# ahpC Alkyl hydroperoxide reductase C in Pseudomonas putida [Q88K52]

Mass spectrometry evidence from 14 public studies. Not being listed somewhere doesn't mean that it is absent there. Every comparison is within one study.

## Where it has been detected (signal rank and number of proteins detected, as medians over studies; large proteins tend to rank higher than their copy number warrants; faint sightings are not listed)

- cultured cells	#220 of 2000 (14 studies, middle half 180 to 270)

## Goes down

- acetate vs glucose as carbon source [Pseudomonas putida KT2440 wild-type strain cultures]: 1.9x (n=3)
- evolved strain LSM1 vs parental strain JE3692, both in glucose minimal medium [cells of engineered Pseudomonas putida KT2440 strains]: 1.6x (n=4)
- CRISPRi PP_0368+PP_0751+PP_0812 vs control strain [Pseudomonas putida KT2440 CRISPRi strains engineered for isoprenol production]: 1.6x (n=3)
- CRISPRi PP_0368+PP_0751+PP_4189 vs control strain [Pseudomonas putida KT2440 CRISPRi strains engineered for isoprenol production]: 1.7x (n=3)
- CRISPRi PP_0751+PP_4191 vs control strain [Pseudomonas putida KT2440 CRISPRi strains engineered for isoprenol production]: 2x (n=3)
- CRISPRi PP_0751+PP_4192 vs control strain [Pseudomonas putida KT2440 CRISPRi strains engineered for isoprenol production]: 1.9x (n=3); this study has 2 more such comparisons